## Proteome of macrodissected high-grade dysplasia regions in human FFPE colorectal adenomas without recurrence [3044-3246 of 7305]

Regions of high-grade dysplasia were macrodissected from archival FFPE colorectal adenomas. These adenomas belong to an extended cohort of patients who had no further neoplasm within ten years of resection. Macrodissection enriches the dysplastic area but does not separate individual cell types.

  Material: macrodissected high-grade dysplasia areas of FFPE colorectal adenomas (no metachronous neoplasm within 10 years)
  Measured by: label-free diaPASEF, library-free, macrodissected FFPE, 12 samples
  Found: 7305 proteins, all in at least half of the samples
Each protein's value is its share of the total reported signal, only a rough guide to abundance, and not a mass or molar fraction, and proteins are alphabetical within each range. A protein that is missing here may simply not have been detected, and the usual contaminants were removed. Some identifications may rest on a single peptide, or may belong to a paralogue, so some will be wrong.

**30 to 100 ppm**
Alpha-actinin-2 (ACTN2); Actin filament-associated protein 1 (AFAP1); ATPase family gene 2 protein homolog A (AFG2A); Afamin (AFM); N-acetylglucosamine-6-phosphate deacetylase (AMDHD2); Angiopoietin-related protein 2 (ANGPTL2); Aminopeptidase N (ANPEP); MICOS complex subunit MIC27 (APOOL); Brefeldin A-inhibited guanine nucleotide-exchange protein 1 (ARFGEF1); Rho guanine nucleotide exchange factor 10-like protein (ARHGEF10L); Rho guanine nucleotide exchange factor 12 (ARHGEF12); Rho guanine nucleotide exchange factor 5 (ARHGEF5); Arylsulfatase A (ARSA); Arginyl-tRNA--protein transferase 1 (ATE1); Atlastin-2 (ATL2); V-type proton ATPase subunit S1 (ATP6AP1); V-type proton ATPase subunit F (ATP6V1F); Basal cell adhesion molecule (BCAM); Golgi-resident adenosine 3',5'-bisphosphate 3'-phosphatase (BPNT2); Integrator complex assembly factor BRAT1 (BRAT1); Protein Njmu-R1 (C17orf75).
Complement C1q subcomponent subunit B (C1QB); Calcineurin-binding protein cabin-1 (CABIN1); Calcium/calmodulin-dependent protein kinase type 1D (CAMK1D); Cathelicidin antimicrobial peptide (CAMP); Calcyphosin (CAPS); Caspase recruitment domain-containing protein 19 (CARD19); Caspase-8 (CASP8); Translation initiation factor eIF2 assembly protein (CDC123); Charged multivesicular body protein 2a (CHMP2A); CLIP-associating protein 2 (CLASP2); Galectin-10 (CLC); Mitochondrial disaggregase (CLPB); UMP-CMP kinase 2, mitochondrial (CMPK2); Metal transporter CNNM3 (CNNM3); Conserved oligomeric Golgi complex subunit 2 (COG2); Collagen alpha-1(IV) chain (COL4A1); COP9 signalosome complex subunit 6 (COPS6); Serine/threonine-protein phosphatase CPPED1 (CPPED1); Carboxypeptidase Q (CPQ); Cleavage stimulation factor subunit 3 (CSTF3); Beta-catenin-like protein 1 (CTNNBL1).
Cullin-3 (CUL3); Cullin-5 (CUL5); Protein CASP (CUX1); Pre-mRNA-splicing factor CWC22 homolog (CWC22); Cytohesin-2 (CYTH2); CXXC motif containing zinc binding protein (CZIB); Dynactin subunit 4 (DCTN4); Peroxisomal 2,4-dienoyl-CoA reductase [(3E)-enoyl-CoA-producing] (DECR2); Disco-interacting protein 2 homolog B (DIP2B); 2-(3-amino-3-carboxypropyl)histidine synthase subunit 2 (DPH2); Dual specificity protein phosphatase 3 (DUSP3); Zinc phosphodiesterase ELAC protein 2 (ELAC2); Cytosolic endo-beta-N-acetylglucosaminidase (ENGASE); Transcription and mRNA export factor ENY2 (ENY2); E1A-binding protein p400 (EP400); Endoplasmic reticulum-Golgi intermediate compartment protein 2 (ERGIC2); Exosome complex component RRP4 (EXOSC2); Coagulation factor IX (F9); Protein FAM98C (FAM98C); FERM, ARH/RhoGEF and pleckstrin domain protein 2 (FARP2); FERM domain-containing protein 8 (FRMD8).
Polypeptide N-acetylgalactosaminyltransferase 3 (GALNT3); Gigaxonin (GAN); 1,4-alpha-glucan-branching enzyme (GBE1); Golgi SNAP receptor complex member 2 (GOSR2); GPALPP motifs-containing protein 1 (GPALPP1); Glutamate-rich WD repeat-containing protein 1 (GRWD1); Glycogen synthase kinase-3 beta (GSK3B); General transcription factor 3C polypeptide 1 (GTF3C1); Guanylate kinase (GUK1); Glycogen [starch] synthase, muscle (GYS1); E3 ubiquitin-protein ligase HECTD1 (HECTD1); Biotin--protein ligase (HLCS); 17-beta-hydroxysteroid dehydrogenase type 2 (HSD17B2); Immediate early response 3-interacting protein 1 (IER3IP1); Immunoglobulin heavy variable 3-49 (IGHV3-49); Immunoglobulin kappa variable 3D-20 (IGKV3D-20); Immunoglobulin lambda variable 1-47 (IGLV1-47); U3 small nucleolar ribonucleoprotein protein IMP3 (IMP3); Integrator complex subunit 5 (INTS5); Interferon regulatory factor 9 (IRF9); Integrin alpha-M (ITGAM).
Tyrosine-protein kinase JAK1 (JAK1); Transcription factor JunD (JUND); 3-ketodihydrosphingosine reductase (KDSR); Laminin subunit gamma-2 (LAMC2); Leukocyte receptor cluster member 9 (LENG9); DNA ligase 1 (LIG1); Leucyl-cystinyl aminopeptidase (LNPEP); Leucine-rich repeat-containing protein 20 (LRRC20); Leucine zipper protein 1 (LUZP1); Lymphocyte antigen 75 (LY75); Microtubule-actin cross-linking factor 1, isoforms 1/2/3/4/5 (MACF1); Mannosyl-oligosaccharide 1,2-alpha-mannosidase IA (MAN1A1); Alpha-mannosidase 2C1 (MAN2C1); Dual specificity mitogen-activated protein kinase kinase 1 (MAP2K1); Methyl-CpG-binding domain protein 2 (MBD2); Mediator of RNA polymerase II transcription subunit 23 (MED23); Alpha-1,3-mannosyl-glycoprotein 2-beta-N-acetylglucosaminyltransferase (MGAT1); Mitochondrial ribosome and complex I assembly factor AltMIEF1 (MIEF1); MOB-like protein phocein (MOB4); Molybdopterin synthase sulfur carrier subunit (MOCS2); Mannose-6-phosphate isomerase (MPI).
Large ribosomal subunit protein bL21m (MRPL21); Large ribosomal subunit protein mL44 (MRPL44); Large ribosomal subunit protein mL54 (MRPL54); Myotubularin (MTM1); Serine/threonine-protein kinase mTOR (MTOR); Myosin-10 (MYH10); N-alpha-acetyltransferase 10 (NAA10); N-alpha-acetyltransferase 50 (NAA50); NBAS subunit of NRZ tethering complex (NBAS); Nuclear cap-binding protein subunit 2 (NCBP2); NADH dehydrogenase [ubiquinone] 1 alpha subcomplex subunit 11 (NDUFA11); NADH dehydrogenase [ubiquinone] 1 beta subcomplex subunit 3 (NDUFB3); Ribosome quality control complex subunit NEMF (NEMF); NHL repeat-containing protein 2 (NHLRC2); H/ACA ribonucleoprotein complex subunit 2 (NHP2); Nuclear protein localization protein 4 homolog (NPLOC4); Uridine diphosphate glucose pyrophosphatase NUDT14 (NUDT14); Nucleoporin Nup37 (NUP37); Mimecan (OGN); Protein mono-ADP-ribosyltransferase PARP12 (PARP12); PAX3- and PAX7-binding protein 1 (PAXBP1).
PEST proteolytic signal-containing nuclear protein (PCNP); Phosducin-like protein 3 (PDCL3); Profilin-2 (PFN2); Phosphorylase b kinase regulatory subunit beta (PHKB); Peptidyl-prolyl cis-trans isomerase NIMA-interacting 1 (PIN1); Pleckstrin homology domain-containing family A member 7 (PLEKHA7); Perilipin-2 (PLIN2); Procollagen-lysine,2-oxoglutarate 5-dioxygenase 1 (PLOD1); Procollagen-lysine,2-oxoglutarate 5-dioxygenase 2 (PLOD2); Protein O-glucosyltransferase 1 (POGLUT1); DNA-directed RNA polymerases I, II, and III subunit RPABC3 (POLR2H); Serine/threonine-protein phosphatase with EF-hands 2 (PPEF2); Inositol hexakisphosphate and diphosphoinositol-pentakisphosphate kinase 2 (PPIP5K2); Protein PRRC2A (PRRC2A); Prosaposin (PSAP); Proteasome subunit beta type-5 (PSMB5); Ras-related protein Rab-23 (RAB23); Rab3 GTPase-activating protein catalytic subunit (RAB3GAP1); Rab3 GTPase-activating protein non-catalytic subunit (RAB3GAP2); Ras-related protein Rab-43 (RAB43); Ras-related protein Rab-8B (RAB8B).
Pre-mRNA-splicing factor RBM22 (RBM22); RNA-binding protein 25 (RBM25); RNA-binding protein 42 (RBM42); RNA-binding motif, single-stranded-interacting protein 2 (RBMS2); Reticulocalbin-2 (RCN2); Receptor expression-enhancing protein 6 (REEP6); RalBP1-associated Eps domain-containing protein 2 (REPS2); Riboflavin kinase (RFK); Mitochondrial Rho GTPase 2 (RHOT2); E3 ubiquitin-protein ligase RNF126 (RNF126); Replication protein A 70 kDa DNA-binding subunit (RPA1); Ribosomal protein S6 kinase alpha-1 (RPS6KA1); Ribonucleoside-diphosphate reductase subunit M2 B (RRM2B); Protein S100-A14 (S100A14); Secernin-1 (SCRN1); Selenide, water dikinase 2 (SEPHS2); Pigment epithelium-derived factor (SERPINF1); Serine hydroxymethyltransferase, cytosolic (SHMT1); Solute carrier family 23 member 3 (SLC23A3); Solute carrier family 25 member 33 (SLC25A33); Proton-coupled zinc antiporter SLC30A1 (SLC30A1).
Adenosine 3'-phospho 5'-phosphosulfate transporter 1 (SLC35B2); Solute carrier family 35 member F6 (SLC35F6); SWI/SNF-related matrix-associated actin-dependent regulator of chromatin subfamily B member 1 (SMARCB1); Structural maintenance of chromosomes protein 2 (SMC2); Serine/arginine repetitive matrix protein 1 (SRRM1); Stromal interaction molecule 1 (STIM1); Serine/threonine-protein kinase 26 (STK26); Syntaxin-binding protein 1 (STXBP1); SURP and G-patch domain-containing protein 2 (SUGP2); Formylglycine-generating enzyme (SUMF1); SUN domain-containing protein 1 (SUN1); Transcription elongation factor SPT5 (SUPT5H); Supervillin (SVIL); F-box-like/WD repeat-containing protein TBL1XR1 (TBL1XR1); T-complex protein 10A homolog 1 (TCP10L); Testis-expressed protein 10 (TEX10); THO complex subunit 6 (THOC6); Thimet oligopeptidase (THOP1); Thymocyte nuclear protein 1 (THYN1); Metalloproteinase inhibitor 1 (TIMP1); Protein TMED8 (TMED8).
Transmembrane protein 179B (TMEM179B); Transmembrane protein 214 (TMEM214); Transmembrane protein 87B (TMEM87B); Target of Myb1 membrane trafficking protein (TOM1); Mitochondrial import receptor subunit TOM6 homolog (TOMM6); DNA topoisomerase 2-alpha (TOP2A); E3 ubiquitin-protein ligase TRIM21 (TRIM21); tRNA (adenine(58)-N(1))-methyltransferase non-catalytic subunit TRM6 (TRMT6); Gamma-tubulin complex component 2 (TUBGCP2); Twinfilin-2 (TWF2); UDP-N-acetylhexosamine pyrophosphorylase (UAP1); VPS35 endosomal protein-sorting factor-like (VPS35L); Vam6/Vps39-like protein (VPS39); WW domain-binding protein 11 (WBP11).